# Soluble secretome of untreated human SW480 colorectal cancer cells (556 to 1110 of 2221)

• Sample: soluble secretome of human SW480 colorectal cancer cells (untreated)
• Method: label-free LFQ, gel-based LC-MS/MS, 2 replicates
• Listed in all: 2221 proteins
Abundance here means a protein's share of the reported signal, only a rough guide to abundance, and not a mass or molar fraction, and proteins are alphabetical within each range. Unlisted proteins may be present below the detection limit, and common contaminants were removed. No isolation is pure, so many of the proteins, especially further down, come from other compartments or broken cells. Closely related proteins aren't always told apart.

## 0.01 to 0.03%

| gene | description |
| --- | --- |
| ACO1 | Cytoplasmic aconitate hydratase |
| ACP1 | Low molecular weight phosphotyrosine protein phosphatase |
| ACTL6A/ACTL6B | Actin-like protein 6A |
| ACTR2 | Actin-related protein 2 |
| ACTR3 | Actin-related protein 3 |
| ACY1 | Aminoacylase-1 |
| ADAMTS8 | A disintegrin and metalloproteinase with thrombospondin motifs 8 |
| ADSL | Adenylosuccinate lyase |
| AHSA1 | Activator of 90 kDa heat shock protein ATPase homolog 1 |
| AIFM1 | Apoptosis-inducing factor 1, mitochondrial |
| AIMP1 | Aminoacyl tRNA synthase complex-interacting multifunctional protein 1 |
| ALDH1A3/ALDH1A2 | Retinaldehyde dehydrogenase 3 |
| ALDH9A1 | 4-trimethylaminobutyraldehyde dehydrogenase |
| ANG | Angiogenin |
| ANXA3 | Annexin A3 |
| AP2A1 | AP-2 complex subunit alpha-1 |
| APCDD1 | Protein APCDD1 |
| ARPC1B | Actin-related protein 2/3 complex subunit 1B |
| ARPC2 | Actin-related protein 2/3 complex subunit 2 |
| ARPC3 | Actin-related protein 2/3 complex subunit 3 |
| ASAH1 | Acid ceramidase |
| ATP5F1B | ATP synthase F(1) complex subunit beta, mitochondrial |
| ATP6AP1 | V-type proton ATPase subunit S1 |
| ATP6V1B2 | V-type proton ATPase subunit B, brain isoform |
| B3GNT2 | N-acetyllactosaminide beta-1,3-N-acetylglucosaminyltransferase 2 |
| B4GAT1 | Beta-1,4-glucuronyltransferase 1 |
| BLVRB | Flavin reductase (NADPH) |
| BOLA2 | BolA-like protein 2 |
| BTF3 | Transcription factor BTF3 |
| BUB3 | Mitotic checkpoint protein BUB3 |
| C11orf54 | Ester hydrolase C11orf54 |
| CACHD1 | VWFA and cache domain-containing protein 1 |
| CANT1 | Soluble calcium-activated nucleotidase 1 |
| CAPN1 | Calpain-1 catalytic subunit |
| CAPNS1/CAPNS2 | Calpain small subunit 1 |
| CAPRIN1 | Caprin-1 |
| CBR3 | Carbonyl reductase [NADPH] 3 |
| CCN3 | CCN family member 3 |
| CD59 | CD59 glycoprotein |
| CDC42/RHOJ/RHOQ | Cell division control protein 42 homolog |
| CDH13 | Cadherin-13 |
| CMAS | N-acylneuraminate cytidylyltransferase |
| CMPK1 | UMP-CMP kinase |
| CNDP2 | Cytosolic non-specific dipeptidase |
| COPA | Coatomer subunit alpha |
| COPB1 | Coatomer subunit beta |
| COPB2 | Coatomer subunit beta' |
| COPS4 | COP9 signalosome complex subunit 4 |
| CORO1B | Coronin-1B |
| CRYZ | Quinone oxidoreductase |
| CS | Citrate synthase, mitochondrial |
| CSRP1 | Cysteine and glycine-rich protein 1 |
| CTNNB1 | Catenin beta-1 |
| CUL1 | Cullin-1 |
| CUL4B | Cullin-4B |
| CXCL16 | C-X-C motif chemokine 16 |
| CYRIB/CYRIA | CYFIP-related Rac1 interactor B |
| DBI | Acyl-CoA-binding protein |
| DCPS | m7GpppX diphosphatase |
| DCXR | L-xylulose reductase |
| DDR1/DDR2 | Epithelial discoidin domain-containing receptor 1 |
| DDX1 | ATP-dependent RNA helicase DDX1 |
| DDX6 | Probable ATP-dependent RNA helicase DDX6 |
| DHX15 | ATP-dependent RNA helicase DHX15 |
| DLD | Dihydrolipoyl dehydrogenase, mitochondrial |
| DNAJC3 | DnaJ homolog subfamily C member 3 |
| DPP7 | Dipeptidyl peptidase 2 |
| DYNLL2 | Dynein light chain 2, cytoplasmic |
| ECM1 | Extracellular matrix protein 1 |
| EDF1 | Endothelial differentiation-related factor 1 |
| EEA1 | Early endosome antigen 1 |
| EEF1A2 | Elongation factor 1-alpha 2 |
| EEF1B2 | Elongation factor 1-beta |
| EFHD2/EFHD1 | EF-hand domain-containing protein D2 |
| EFNA1 | Ephrin-A1 |
| EFTUD2 | 116 kDa U5 small nuclear ribonucleoprotein component |
| EIF2S2 | Eukaryotic translation initiation factor 2 subunit 2 |
| EIF3D | Eukaryotic translation initiation factor 3 subunit D |
| EIF3E | Eukaryotic translation initiation factor 3 subunit E |
| EIF3F | Eukaryotic translation initiation factor 3 subunit F |
| EIF3G | Eukaryotic translation initiation factor 3 subunit G |
| EIF3K | Eukaryotic translation initiation factor 3 subunit K |
| EIF3L | Eukaryotic translation initiation factor 3 subunit L |
| EIF3M | Eukaryotic translation initiation factor 3 subunit M |
| EIF4A3 | Eukaryotic initiation factor 4A-III |
| EIF4H | Eukaryotic translation initiation factor 4H |
| EIF5 | Eukaryotic translation initiation factor 5 |
| ELOC | Elongin-C |
| ENO3 | Beta-enolase |
| EPHA4 | Ephrin type-A receptor 4 |
| ERH | Enhancer of rudimentary homolog |
| ERP29 | Endoplasmic reticulum resident protein 29 |
| ERP44 | Endoplasmic reticulum resident protein 44 |
| FARSB | Phenylalanine--tRNA ligase beta subunit |
| FAT1 | Protocadherin Fat 1 |
| FBLN1 | Fibulin-1 |
| FEN1 | Flap endonuclease 1 |
| FH | Fumarate hydratase, mitochondrial |
| FUBP1 | Far upstream element-binding protein 1 |
| FUCA1 | Tissue alpha-L-fucosidase |
| FUS | RNA-binding protein FUS |
| GAA | Lysosomal alpha-glucosidase |
| GALNT18 | Polypeptide N-acetylgalactosaminyltransferase 18 |
| GART | Trifunctional purine biosynthetic protein adenosine-3 |
| GAS6 | Growth arrest-specific protein 6 |
| GATD3 | Glutamine amidotransferase-like class 1 domain-containing protein 3, mitochondrial |
| GDI1 | Rab GDP dissociation inhibitor alpha |
| GFPT1 | Glutamine--fructose-6-phosphate aminotransferase [isomerizing] 1 |
| GLG1 | Golgi apparatus protein 1 |
| GLRX | Glutaredoxin-1 |
| GLRX3 | Glutaredoxin-3 |
| GLUD1 | Glutamate dehydrogenase 1, mitochondrial |
| GLUL | Glutamine synthetase |
| GNS | N-acetylglucosamine-6-sulfatase |
| GPC4/GPC6 | Glypican-4 |
| GSPT1/GSPT2 | Eukaryotic peptide chain release factor GTP-binding subunit ERF3A |
| H1-5 | Histone H1.5 |
| HEBP1 | Heme-binding protein 1 |
| HMGA1 | High mobility group protein HMG-I/HMG-Y |
| HSD17B10 | 3-hydroxyacyl-CoA dehydrogenase type-2 |
| HSP90AB2P | Putative heat shock protein HSP 90-beta 2 |
| HSPA13 | Heat shock 70 kDa protein 13 |
| HTRA1 | Serine protease HTRA1 |
| HUWE1 | E3 ubiquitin-protein ligase HUWE1 |
| IDE | Insulin-degrading enzyme |
| IL10 | Interleukin-10 |
| ISG15 | Ubiquitin-like protein ISG15 |
| ITGA6 | Integrin alpha-6 |
| ITGB4 | Integrin beta-4 |
| KHDRBS1/KHDRBS2 | KH domain-containing, RNA-binding, signal transduction-associated protein 1 |
| KHSRP | Far upstream element-binding protein 2 |
| KIF5B/KIF5A | Kinesin-1 heavy chain |
| KLK1 | Kallikrein-1 |
| KPNA2 | Importin subunit alpha-1 |
| KRAS | GTPase KRas |
| KTN1 | Kinectin |
| LAP3 | Cytosol aminopeptidase |
| LARS1 | Leucine--tRNA ligase, cytoplasmic |
| LIN7C/LIN7A/LIN7B | Protein lin-7 homolog C |
| LMNB2 | Lamin-B2 |
| LRRC59 | Leucine-rich repeat-containing protein 59 |
| LYAR | Cell growth-regulating nucleolar protein |
| LYPLA1 | Acyl-protein thioesterase 1 |
| MACF1 | Microtubule-actin cross-linking factor 1, isoforms 1/2/3/4/5 |
| MACROH2A1 | Core histone macro-H2A.1 |
| MAN1A1 | Mannosyl-oligosaccharide 1,2-alpha-mannosidase IA |
| MAN2A1 | Alpha-mannosidase 2 |
| MANF | Mesencephalic astrocyte-derived neurotrophic factor |
| MAPK1/MAPK4 | Mitogen-activated protein kinase 1 |
| MAT2B | Methionine adenosyltransferase 2 subunit beta |
| MATR3 | Matrin-3 |
| MCAM | Cell surface glycoprotein MUC18 |
| MCM2 | DNA replication licensing factor MCM2 |
| MCM3 | DNA replication licensing factor MCM3 |
| MCTS1 | Malignant T-cell-amplified sequence 1 |
| ME1/ME3 | NADP-dependent malic enzyme |
| METAP2 | Methionine aminopeptidase 2 |
| MIX23 | Protein MIX23 |
| MRTO4 | mRNA turnover protein 4 homolog |
| MTAP | S-methyl-5'-thioadenosine phosphorylase |
| MTPN | Myotrophin |
| MYDGF | Myeloid-derived growth factor |
| MYG1 | MYG1 exonuclease |
| MYL12A/MYL12B/MYL9 | Myosin regulatory light chain 12A |
| MYO1D/MYO1G | Unconventional myosin-Id |
| NAA15/NAA16 | N-alpha-acetyltransferase 15, NatA auxiliary subunit |
| NACA | Nascent polypeptide-associated complex subunit alpha |
| NAGLU | Alpha-N-acetylglucosaminidase |
| NANS | N-acetylneuraminate-9-phosphate synthase |
| NAP1L1 | Nucleosome assembly protein 1-like 1 |
| NAP1L4 | Nucleosome assembly protein 1-like 4 |
| NHERF1 | Na(+)/H(+) exchange regulatory cofactor NHE-RF1 |
| NSFL1C | NSFL1 cofactor p47 |
| NUMA1 | Nuclear mitotic apparatus protein 1 |
| NUTF2 | Nuclear transport factor 2 |
| OAF | Out at first protein homolog |
| OLFM1 | Noelin |
| PAFAH1B2 | Platelet-activating factor acetylhydrolase IB subunit alpha2 |
| PCBD1 | Pterin-4-alpha-carbinolamine dehydratase |
| PCOLCE2 | Procollagen C-endopeptidase enhancer 2 |
| PCSK5 | Proprotein convertase subtilisin/kexin type 5 |
| PDAP1 | 28 kDa heat- and acid-stable phosphoprotein |
| PDCD10 | Programmed cell death protein 10 |
| PDCD5 | Programmed cell death protein 5 |
| PDCD6 | Programmed cell death protein 6 |
| PDGFB | Platelet-derived growth factor subunit B |
| PDXK | Pyridoxal kinase |
| PFAS | Phosphoribosylformylglycinamidine synthase |
| PFDN2 | Prefoldin subunit 2 |
| PFN2 | Profilin-2 |
| PGM2 | Phosphopentomutase |
| PIN4 | Peptidyl-prolyl cis-trans isomerase NIMA-interacting 4 |
| PITHD1 | PITH domain-containing protein 1 |
| PITPNB | Phosphatidylinositol transfer protein beta isoform |
| PLAUR | Urokinase plasminogen activator surface receptor |
| PLPBP | Pyridoxal phosphate homeostasis protein |
| PLS1 | Plastin-1 |
| PLTP | Phospholipid transfer protein |
| PLXNB2 | Plexin-B2 |
| POTEE/POTEKP | POTE ankyrin domain family member E |
| PPAT | Amidophosphoribosyltransferase |
| PPIF | Peptidyl-prolyl cis-trans isomerase F, mitochondrial |
| PPIH | Peptidyl-prolyl cis-trans isomerase H |
| PPIL1 | Peptidyl-prolyl cis-trans isomerase-like 1 |
| PPL | Periplakin |
| PPM1G | Protein phosphatase 1G |
| PPP1CB | Serine/threonine-protein phosphatase PP1-beta catalytic subunit |
| PPP5C | Serine/threonine-protein phosphatase 5 |
| PPT1 | Palmitoyl-protein thioesterase 1 |
| PRCP | Lysosomal Pro-X carboxypeptidase |
| PRDX4 | Peroxiredoxin-4 |
| PSMB8 | Proteasome subunit beta type-8 |
| PSMC3 | 26S proteasome regulatory subunit 6A |
| PSMC4 | 26S proteasome regulatory subunit 6B |
| PSMC5 | 26S proteasome regulatory subunit 8 |
| PSMC6 | 26S proteasome regulatory subunit 10B |
| PSMD1 | 26S proteasome non-ATPase regulatory subunit 1 |
| PSMD12 | 26S proteasome non-ATPase regulatory subunit 12 |
| PSMD13 | 26S proteasome non-ATPase regulatory subunit 13 |
| PSMD4 | 26S proteasome non-ATPase regulatory subunit 4 |
| PSMD6 | 26S proteasome non-ATPase regulatory subunit 6 |
| PSME3 | Proteasome activator complex subunit 3 |
| PTGDS | Prostaglandin-H2 D-isomerase |
| PTPA | Serine/threonine-protein phosphatase 2A activator |
| PTPRF | Receptor-type tyrosine-protein phosphatase F |
| PTPRJ | Receptor-type tyrosine-protein phosphatase eta |
| PTPRK | Receptor-type tyrosine-protein phosphatase kappa |
| PTPRS | Receptor-type tyrosine-protein phosphatase S |
| PUF60 | Poly(U)-binding-splicing factor PUF60 |
| QARS1 | Glutamine--tRNA ligase |
| QDPR | Dihydropteridine reductase |
| RAB1B/RAB1C | Ras-related protein Rab-1B |
| RANBP1 | Ran-specific GTPase-activating protein |
| RAP1B/RAP1BL | Ras-related protein Rap-1b |
| RAP2B | Ras-related protein Rap-2b |
| RBM8A | RNA-binding protein 8A |
| RCC1 | Regulator of chromosome condensation |
| RECQL | ATP-dependent DNA helicase Q1 |
| RNF213 | E3 ubiquitin-protein ligase RNF213 |
| ROCK2 | Rho-associated protein kinase 2 |
| RPIA | Ribose-5-phosphate isomerase |
| RPL22 | Large ribosomal subunit protein eL22 |
| RPL27 | Large ribosomal subunit protein eL27 |
| RPLP2/RPLP1 | Large ribosomal subunit protein P2 |
| RPS13 | Small ribosomal subunit protein uS15 |
| RPS14 | Small ribosomal subunit protein uS11 |
| RPS15A | Small ribosomal subunit protein uS8 |
| RPS17 | Small ribosomal subunit protein eS17 |
| RPS19 | Small ribosomal subunit protein eS19 |
| RPS21 | Small ribosomal subunit protein eS21 |
| RPS25 | Small ribosomal subunit protein eS25 |
| RPS26/RPS26P11 | Small ribosomal subunit protein eS26 |
| RPS27 | Small ribosomal subunit protein eS27 |
| RPS3A | Small ribosomal subunit protein eS1 |
| RPS5 | Small ribosomal subunit protein uS7 |
| RTCB | RNA-splicing ligase RtcB homolog |
| S100A2 | Protein S100-A2 |
| SAE1 | SUMO-activating enzyme subunit 1 |
| SARS1 | Serine--tRNA ligase, cytoplasmic |
| SCRN1 | Secernin-1 |
| SEPHS1 | Selenide, water dikinase 1 |
| SEPTIN11 | Septin-11 |
| SEPTIN7/SEPTIN14 | Septin-7 |
| SEPTIN9 | Septin-9 |
| SERBP1 | SERPINE1 mRNA-binding protein 1 |
| SERPINE2 | Glia-derived nexin |
| SERPINH1 | Serpin H1 |
| SF3A3 | Splicing factor 3A subunit 3 |
| SF3B1 | Splicing factor 3B subunit 1 |
| SHMT2 | Serine hydroxymethyltransferase, mitochondrial |
| SIL1 | Nucleotide exchange factor SIL1 |
| SLC39A10 | Zinc transporter ZIP10 |
| SLPI | Antileukoproteinase |
| SMC1A | Structural maintenance of chromosomes protein 1A |
| SMC3 | Structural maintenance of chromosomes protein 3 |
| SNRNP200 | U5 small nuclear ribonucleoprotein 200 kDa helicase |
| SORT1 | Sortilin |
| SRP14 | Signal recognition particle 14 kDa protein |
| SRSF1 | Serine/arginine-rich splicing factor 1 |
| SRSF2 | Serine/arginine-rich splicing factor 2 |
| SRSF3 | Serine/arginine-rich splicing factor 3 |
| SRSF7 | Serine/arginine-rich splicing factor 7 |
| SUGT1 | Protein SGT1 homolog |
| SUPT16H | FACT complex subunit SPT16 |
| SYK/ZAP70/ANKK1 | Tyrosine-protein kinase SYK |
| TES | Testin |
| THBS1 | Thrombospondin-1 |
| TNFRSF11B | Tumor necrosis factor receptor superfamily member 11B |
| TNFRSF1B | Tumor necrosis factor receptor superfamily member 1B |
| TPR | Nucleoprotein TPR |
| TUBB2B | Tubulin beta-2B chain |
| TUBB3 | Tubulin beta-3 chain |
| TWF2 | Twinfilin-2 |
| TXNDC5 | Thioredoxin domain-containing protein 5 |
| TXNRD1 | Thioredoxin reductase 1, cytoplasmic |
| U2AF2 | Splicing factor U2AF 65 kDa subunit |
| UBE2D2/UBE2D4 | Ubiquitin-conjugating enzyme E2 D2 |
| UBE2D3 | Ubiquitin-conjugating enzyme E2 D3 |
| UBE2K | Ubiquitin-conjugating enzyme E2 K |
| UBE2V2 | Ubiquitin-conjugating enzyme E2 variant 2 |
| UGDH | UDP-glucose 6-dehydrogenase |
| USO1/DENND4C | General vesicular transport factor p115 |
| USP14 | Ubiquitin carboxyl-terminal hydrolase 14 |
| USP39 | Ubiquitin carboxyl-terminal hydrolase 39 |
| USP5 | Ubiquitin carboxyl-terminal hydrolase 5 |
| USP7 | Ubiquitin carboxyl-terminal hydrolase 7 |
| VAPA | Vesicle-associated membrane protein-associated protein A |
| VAT1 | Synaptic vesicle membrane protein VAT-1 homolog |
| VPS26A | Vacuolar protein sorting-associated protein 26A |
| VPS35 | Vacuolar protein sorting-associated protein 35 |
| WDR12 | Ribosome biogenesis protein WDR12 |
| WFDC2 | WAP four-disulfide core domain protein 2 |

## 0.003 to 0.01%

| symbol | protein |
| --- | --- |
| ABCE1 | ATP-binding cassette sub-family E member 1 |
| ACOT7 | Cytosolic acyl coenzyme A thioester hydrolase |
| ACSS2 | Acetyl-coenzyme A synthetase, cytoplasmic |
| ACTR1A | Alpha-centractin |
| ADAM15 | Disintegrin and metalloproteinase domain-containing protein 15 |
| ADAM17 | Disintegrin and metalloproteinase domain-containing protein 17 |
| ADAM19 | Disintegrin and metalloproteinase domain-containing protein 19 |
| ADH5 | Alcohol dehydrogenase class-3 |
| ADSS2/ADSS1 | Adenylosuccinate synthetase isozyme 2 |
| AGL | Glycogen debranching enzyme |
| AKR7A2 | Aflatoxin B1 aldehyde reductase member 2 |
| ARPC5 | Actin-related protein 2/3 complex subunit 5 |
| ATP1B3 | Sodium/potassium-transporting ATPase subunit beta-3 |
| ATP6V1G1/ATP6V1G2 | V-type proton ATPase subunit G 1 |
| AXL | Tyrosine-protein kinase receptor UFO |
| BLMH | Bleomycin hydrolase |
| BPNT1 | 3'(2'),5'-bisphosphate nucleotidase 1 |
| BROX | BRO1 domain-containing protein BROX |
| BZW2 | eIF5-mimic protein 1 |
| CA9 | Carbonic anhydrase 9 |
| CAB39 | Calcium-binding protein 39 |
| CADM4 | Cell adhesion molecule 4 |
| CAPN2 | Calpain-2 catalytic subunit |
| CAPZA2 | F-actin-capping protein subunit alpha-2 |
| CD63 | CD63 antigen |
| CDA | Cytidine deaminase |
| CDC37 | Hsp90 co-chaperone Cdc37 |
| CDCP1 | CUB domain-containing protein 1 |
| CFL2 | Cofilin-2 |
| CHST14 | Carbohydrate sulfotransferase 14 |
| CKB | Creatine kinase B-type |
| CLTA | Clathrin light chain A |
| CNPY2 | Protein canopy homolog 2 |
| COPG1 | Coatomer subunit gamma-1 |
| COPS2 | COP9 signalosome complex subunit 2 |
| COPS6 | COP9 signalosome complex subunit 6 |
| CPPED1 | Serine/threonine-protein phosphatase CPPED1 |
| CRIM1 | Cysteine-rich motor neuron 1 protein |
| CSTF1 | Cleavage stimulation factor subunit 1 |
| CTTN | Src substrate cortactin |
| CUTA | Protein CutA |
| CZIB | CXXC motif containing zinc binding protein |
| DAZAP1 | DAZ-associated protein 1 |
| DCTD | Deoxycytidylate deaminase |
| DCTN2 | Dynactin subunit 2 |
| DCTPP1 | dCTP pyrophosphatase 1 |
| DDAH1 | N(G),N(G)-dimethylarginine dimethylaminohydrolase 1 |
| DDX42 | ATP-dependent RNA helicase DDX42 |
| DDX5 | Probable ATP-dependent RNA helicase DDX5 |
| DENR | Density-regulated protein |
| DIAPH1 | Protein diaphanous homolog 1 |
| DNAJA1 | DnaJ homolog subfamily A member 1 |
| DNAJC8 | DnaJ homolog subfamily C member 8 |
| DNPEP | Aspartyl aminopeptidase |
| DTYMK | Thymidylate kinase |
| DUSP3 | Dual specificity protein phosphatase 3 |
| DYNLL1 | Dynein light chain 1, cytoplasmic |
| EIF3H | Eukaryotic translation initiation factor 3 subunit H |
| EIF4A2 | Eukaryotic initiation factor 4A-II |
| EIF4B | Eukaryotic translation initiation factor 4B |
| EIF4G1 | Eukaryotic translation initiation factor 4 gamma 1 |
| ELOB | Elongin-B |
| EML4 | Echinoderm microtubule-associated protein-like 4 |
| EPDR1 | Mammalian ependymin-related protein 1 |
| ERO1A | ERO1-like protein alpha |
| ESYT1 | Extended synaptotagmin-1 |
| EXOSC4 | Exosome complex component RRP41 |
| FAH | Fumarylacetoacetase |
| FAM50A/FAM50B | Protein FAM50A |
| GALM | Galactose mutarotase |
| GALNT2 | Polypeptide N-acetylgalactosaminyltransferase 2 |
| GALNT7 | N-acetylgalactosaminyltransferase 7 |
| GBE1 | 1,4-alpha-glucan-branching enzyme |
| GEMIN5 | Gem-associated protein 5 |
| GLB1/GLB1L | Beta-galactosidase |
| GNB2/GNB4/GNB3 | Guanine nucleotide-binding protein G(I)/G(S)/G(T) subunit beta-2 |
| GNPNAT1 | Glucosamine 6-phosphate N-acetyltransferase |
| GRHPR | Glyoxylate reductase/hydroxypyruvate reductase |
| GRPEL1 | GrpE protein homolog 1, mitochondrial |
| GUSB | Beta-glucuronidase |
| H2AZ2/H2AZ1 | Histone H2A.V |
| HAT1 | Histone acetyltransferase type B catalytic subunit |
| HDAC2 | Histone deacetylase 2 |
| HLA-B | HLA class I histocompatibility antigen, B alpha chain |
| HMBS | Porphobilinogen deaminase |
| HNRNPA0 | Heterogeneous nuclear ribonucleoprotein A0 |
| HNRNPDL | Heterogeneous nuclear ribonucleoprotein D-like |
| HNRNPU | Heterogeneous nuclear ribonucleoprotein U |
| HNRNPUL1 | Heterogeneous nuclear ribonucleoprotein U-like protein 1 |
| HSPA9 | Stress-70 protein, mitochondrial |
| IAH1 | Isoamyl acetate-hydrolyzing esterase 1 homolog |
| IDI1/IDI2 | Isopentenyl-diphosphate Delta-isomerase 1 |
| IGSF8 | Immunoglobulin superfamily member 8 |
| IMPA1 | Inositol monophosphatase 1 |
| INHBB | Inhibin beta B chain |
| ISOC1 | Isochorismatase domain-containing protein 1 |
| ITGB1 | Integrin beta-1 |
| ITPA | Inosine triphosphate pyrophosphatase |
| KIAA0319L | Dyslexia-associated protein KIAA0319-like protein |
| KPNA4 | Importin subunit alpha-3 |
| LIF | Leukemia inhibitory factor |
| LIPG | Endothelial lipase |
| LOXL4 | Lysyl oxidase homolog 4 |
| LRP2 | Low-density lipoprotein receptor-related protein 2 |
| LSM2 | U6 snRNA-associated Sm-like protein LSm2 |
| LUC7L2 | Putative RNA-binding protein Luc7-like 2 |
| LYPLA2 | Acyl-protein thioesterase 2 |
| MAD2L1 | Mitotic spindle assembly checkpoint protein MAD2A |
| MAP4 | Microtubule-associated protein 4 |
| MARS1 | Methionine--tRNA ligase, cytoplasmic |
| MBTPS1 | Membrane-bound transcription factor site-1 protease |
| MCM5 | DNA replication licensing factor MCM5 |
| MCM7 | DNA replication licensing factor MCM7 |
| MFAP2 | Microfibrillar-associated protein 2 |
| MGAT1 | Alpha-1,3-mannosyl-glycoprotein 2-beta-N-acetylglucosaminyltransferase |
| MINPP1 | Multiple inositol polyphosphate phosphatase 1 |
| MOB1A | MOB kinase activator 1A |
| MTREX | Exosome RNA helicase MTR4 |
| NAPRT | Nicotinate phosphoribosyltransferase |
| NARS1 | Asparagine--tRNA ligase, cytoplasmic |
| NCAM1 | Neural cell adhesion molecule 1 |
| NCBP1 | Nuclear cap-binding protein subunit 1 |
| NDRG1 | Protein NDRG1 |
| NES | Nestin |
| NEU1 | Sialidase-1 |
| NLN | Neurolysin, mitochondrial |
| NMT1/NMT2 | Glycylpeptide N-tetradecanoyltransferase 1 |
| NOTCH1 | Neurogenic locus notch homolog protein 1 |
| NPNT | Nephronectin |
| NRDC | Nardilysin |
| NRP2 | Neuropilin-2 |
| NUCB2 | Nucleobindin-2 |
| OSBP | Oxysterol-binding protein 1 |
| PABPC4/PABPC4L | Polyadenylate-binding protein 4 |
| PACSIN2 | Protein kinase C and casein kinase substrate in neurons protein 2 |
| PCDHAC2 | Protocadherin alpha-C2 |
| PFDN5 | Prefoldin subunit 5 |
| PFDN6 | Prefoldin subunit 6 |
| PFKP | ATP-dependent 6-phosphofructokinase, platelet type |
| PHGDH | D-3-phosphoglycerate dehydrogenase |
| PHPT1 | 14 kDa phosphohistidine phosphatase |
| PLBD2 | Putative phospholipase B-like 2 |
| PLIN3 | Perilipin-3 |
| PLP2 | Proteolipid protein 2 |
| PNPO | Pyridoxine-5'-phosphate oxidase |
| POLR2E | DNA-directed RNA polymerases I, II, and III subunit RPABC1 |
| POLR2H | DNA-directed RNA polymerases I, II, and III subunit RPABC3 |
| PPP2CA | Serine/threonine-protein phosphatase 2A catalytic subunit alpha isoform |
| PRNP | Major prion protein |
| PROCR | Endothelial protein C receptor |
| PRPF8 | Pre-mRNA-processing-splicing factor 8 |
| PRPS1 | Ribose-phosphate pyrophosphokinase 1 |
| PRSS22 | Brain-specific serine protease 4 |
| PRSS23 | Serine protease 23 |
| PSMD10 | 26S proteasome non-ATPase regulatory subunit 10 |
| PSMD14 | 26S proteasome non-ATPase regulatory subunit 14 |
| PSMD5 | 26S proteasome non-ATPase regulatory subunit 5 |
| PSMD7 | 26S proteasome non-ATPase regulatory subunit 7 |
| PSMD9 | 26S proteasome non-ATPase regulatory subunit 9 |
| PSPC1 | Paraspeckle component 1 |
| PTPRU | Receptor-type tyrosine-protein phosphatase U |
| PUS7 | Pseudouridylate synthase 7 homolog |
| PYCARD | Apoptosis-associated speck-like protein containing a CARD |
| QSOX2 | Sulfhydryl oxidase 2 |
| RAB10/RAB15 | Ras-related protein Rab-10 |
| RAB5C | Ras-related protein Rab-5C |
| RAB6A | Ras-related protein Rab-6A |
| RAD23B | UV excision repair protein RAD23 homolog B |
| RAE1 | mRNA export factor RAE1 |
| RANGAP1 | Ran GTPase-activating protein 1 |
| RBM3 | RNA-binding protein 3 |
| RNASE4 | Ribonuclease 4 |
| RNPEP | Aminopeptidase B |
| RO60 | RNA-binding protein RO60 |
| RPA1 | Replication protein A 70 kDa DNA-binding subunit |
| RPL13 | Large ribosomal subunit protein eL13 |
| RPL15 | Large ribosomal subunit protein eL15 |
| RPL17 | Large ribosomal subunit protein uL22 |
| RPL19 | Large ribosomal subunit protein eL19 |
| RPL23 | Large ribosomal subunit protein uL14 |
| RPL23A | Large ribosomal subunit protein uL23 |
| RPL7 | Large ribosomal subunit protein uL30 |
| RPLP1 | Large ribosomal subunit protein P1 |
| RPRD1B | Regulation of nuclear pre-mRNA domain-containing protein 1B |
| RPS10/RPS10P5 | Small ribosomal subunit protein eS10 |
| RPS2 | Small ribosomal subunit protein uS5 |
| RPS28 | Small ribosomal subunit protein eS28 |
| RRBP1 | Ribosome-binding protein 1 |
| RSU1 | Ras suppressor protein 1 |
| RTRAF | RNA transcription, translation and transport factor protein |
| SARNP | SAP domain-containing ribonucleoprotein |
| SBDS | Ribosome maturation protein SBDS |
| SDC1 | Syndecan-1 |
| SEC23A | Protein transport protein Sec23A |
| SF3B2 | Splicing factor 3B subunit 2 |
| SF3B6 | Splicing factor 3B subunit 6 |
| SHMT1 | Serine hydroxymethyltransferase, cytosolic |
| SIRPA/SIRPB1/SIRPG | Tyrosine-protein phosphatase non-receptor type substrate 1 |
| SKP1 | S-phase kinase-associated protein 1 |
| SLIT1 | Slit homolog 1 protein |
| SMC2 | Structural maintenance of chromosomes protein 2 |
| SNRNP70 | U1 small nuclear ribonucleoprotein 70 kDa |
| SNRPA1 | U2 small nuclear ribonucleoprotein A' |
| SNU13 | NHP2-like protein 1 |
| SNX2 | Sorting nexin-2 |
| SNX6 | Sorting nexin-6 |
| SOD2 | Superoxide dismutase [Mn], mitochondrial |
| SORL1 | Sortilin-related receptor |
| SRM | Spermidine synthase |
| SRP9 | Signal recognition particle 9 kDa protein |
| SRPX | Sushi repeat-containing protein SRPX |
| SRSF6 | Serine/arginine-rich splicing factor 6 |
| STXBP1 | Syntaxin-binding protein 1 |
| SUB1 | Activated RNA polymerase II transcriptional coactivator p15 |
| SULF2 | Extracellular sulfatase Sulf-2 |
| TACSTD2 | Tumor-associated calcium signal transducer 2 |
| TBL1XR1/TBL1X/TBL1Y | F-box-like/WD repeat-containing protein TBL1XR1 |
| TCERG1/TCERG1L | Transcription elongation regulator 1 |
| THYN1 | Thymocyte nuclear protein 1 |
| TJP1 | Tight junction protein 1 |
| TKFC | Triokinase/FMN cyclase |
| TNPO1 | Transportin-1 |
| TNPO3 | Transportin-3 |
| TRIM29 | Tripartite motif-containing protein 29 |
| TSNAX | Translin-associated protein X |
| TTLL12 | Tubulin--tyrosine ligase-like protein 12 |
| TUBA1C | Tubulin alpha-1C chain |
| TWSG1 | Twisted gastrulation protein homolog 1 |
| TXNL1 | Thioredoxin-like protein 1 |
| UFC1 | Ubiquitin-fold modifier-conjugating enzyme 1 |
| ULBP2/RAET1G/RAET1L | UL16-binding protein 2 |
| UPF1 | Regulator of nonsense transcripts 1 |
| UROD | Uroporphyrinogen decarboxylase |
| USP9X | Ubiquitin carboxyl-terminal hydrolase 9X |
| VARS1 | Valine--tRNA ligase |
| VASP | Vasodilator-stimulated phosphoprotein |
| VBP1 | Prefoldin subunit 3 |
| VEGFA | Vascular endothelial growth factor A, long form |
| VLDLR | Very low-density lipoprotein receptor |
| XPO7 | Exportin-7 |
| XRN2 | 5'-3' exoribonuclease 2 |
| YARS1 | Tyrosine--tRNA ligase, cytoplasmic |
| YKT6 | Synaptobrevin homolog YKT6 |